Rattus norvegicus Monofunctional C1-tetrahydrofolate synthase, mitochondrial (Mthfd1l) [B2GUZ3]

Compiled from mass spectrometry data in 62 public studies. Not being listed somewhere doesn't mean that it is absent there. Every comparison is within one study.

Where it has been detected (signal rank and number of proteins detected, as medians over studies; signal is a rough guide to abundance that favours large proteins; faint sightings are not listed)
C6 cells — #100 of 770 (1 study)
Sertoli cells — #310 of 4400 (1 study)
heart primordium — #500 of 7200 (1 study)
cerebellum molecular layer — #440 of 5100 (1 study)
R28 cells — #560 of 4200 (1 study)
INS-1 cells — #620 of 5000 (1 study)
prostate — #550 of 3900 (1 study)
neurointermediate lobe of pituitary — #770 of 7400 (2 studies, 610 to 940)
primitive heart tube — #770 of 7100 (1 study)
medial prefrontal cortex — #690 of 4500 (1 study)
RCS cells — #620 of 3400 (1 study)
cultured neuronal cells — #850 of 6300 (1 study)
cerebellar white matter — #760 of 4900 (1 study)
cardiomyocytes — #740 of 4000 (3 studies, 730 to 2300)
thymus — #790 of 3800 (1 study)
hippocampus — #860 of 4400 (9 studies, middle half 780 to 1500)
cardiomyocyte-neuron co-culture — #680 of 2500 (1 study)
cardiac fibroblasts — #730 of 2800 (1 study)
nucleus accumbens — #1100 of 5900 (2 studies, 500 to 1700)
INS-1E cells — #1200 of 6300 (2 studies, 660 to 1700)
spinal cord — #1300 of 6700 (2 studies, 1100 to 1400)
neocortex — #900 of 3300 (1 study)
cortical neurons — #1100 of 4700 (1 study)
medial amygdala — #1100 of 4500 (1 study)
spermatocytes — #1100 of 4300 (1 study)
frontal cortex — #1400 of 5800 (2 studies, 780 to 2100)
oligodendrocyte precursor cells — #1100 of 3400 (1 study)
brain — #1200 of 3300 (5 studies, 710 to 1700)
ovary — #1000 of 2400 (1 study)
spinal dorsal horn — #870 of 1700 (1 study)
left atrium — #1600 of 5600 (1 study)
cerebral cortex — #1300 of 3900 (1 study)
right atrium — #1700 of 5700 (1 study)
bone marrow mesenchymal stromal cells — #1900 of 7300 (1 study)
PC12 cells — #1300 of 3600 (1 study)
atrial cardiomyocytes — #1500 of 4400 (1 study)
trigeminal ganglion — #1600 of 4800 (1 study)
spermatids — #1800 of 4200 (1 study)
NR8383 cells — #2300 of 6000 (1 study)
left ventricle — #2200 of 5400 (1 study)
testis — #2000 of 4400 (2 studies, 1800 to 2100)
heart left ventricle — #1700 of 3300 (2 studies, 1500 to 2000)
right ventricle — #2200 of 5300 (1 study)
astrocytes — #2000 of 3700 (1 study)
heart — #2800 of 6500 (2 studies, 1400 to 4300)
lung — #3000 of 7600 (2 studies, 2900 to 3100)
glomerulus — #2900 of 6200 (1 study)
kidney — #3800 of 7600 (2 studies, 3000 to 4600)
kidney tubules — #3900 of 5900 (1 study)

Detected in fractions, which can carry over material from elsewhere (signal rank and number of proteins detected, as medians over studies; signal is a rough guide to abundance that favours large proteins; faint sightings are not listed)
frontal cortex, synaptosomes — #500 of 6700 (1 study)
L6 myoblasts, membranes — #610 of 6200 (1 study)
INS-1E cells, membranes — #760 of 9300 (1 study)
hippocampus, synaptoneurosomes — #500 of 3800 (1 study)
hippocampus, synaptosomes — #380 of 2100 (1 study)

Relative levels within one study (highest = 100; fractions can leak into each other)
testis 100, lung 57, skeletal muscle 52, kidney 33
tumor cell spheroids 100, angiotumoroids 66, microvascular fragment spheroids 48
fractions of INS-1E cells: membranes 100, whole 38, nucleus 17, cytoplasm 9

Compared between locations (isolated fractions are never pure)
Rattus norvegicus | brain vs liver | quantified only in brain (n=3)
Rattus norvegicus | C6 glioma cells vs astrocytes | 16x higher (n=11)
femoral bone tissue of rats | defect callus with scaffold vs contralateral bone, diabetic rats, 21 days | 1.8x lower (n=4)
Rattus norvegicus INS-1E cells | cytoplasm vs total lysate | 5.3x lower (n=3)
Rattus norvegicus INS-1E cells | membrane fraction vs total lysate | 2.1x higher (n=3)
Rattus norvegicus INS-1E cells | nucleus vs total lysate | 2.3x lower (n=3)
heart tissue of rats | left atrium vs left ventricle | 1.8x higher (n=3)
heart tissue of rats | right atrium vs right ventricle | 1.6x higher (n=3)
Rattus norvegicus | testis vs kidney | 3.1x higher (n=4)